== rlmE Ribosomal RNA large subunit methyltransferase E, Pseudomonas putida ==

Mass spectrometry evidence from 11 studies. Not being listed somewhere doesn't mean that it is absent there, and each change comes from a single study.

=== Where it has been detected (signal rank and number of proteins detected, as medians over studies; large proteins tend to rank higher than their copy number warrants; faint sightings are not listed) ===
cultured cells	#1100 of 2100 (11 studies, middle half 960 to 1300)

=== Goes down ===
Pseudomonas putida KT2440 CRISPRi strains engineered for isoprenol production | CRISPRi PP_0368+PP_0751+PP_0812+PP_0815 vs control strain | 1.9-fold (n=3)
Pseudomonas putida KT2440 CRISPRi strains engineered for isoprenol production | CRISPRi PP_0812+PP_0815+PP_4189 vs control strain | 2-fold (n=3)
Pseudomonas putida KT2440 CRISPRi strains engineered for isoprenol production | CRISPRi PP_0814+PP_0815+PP_1506 vs control strain | 1.9-fold (n=3)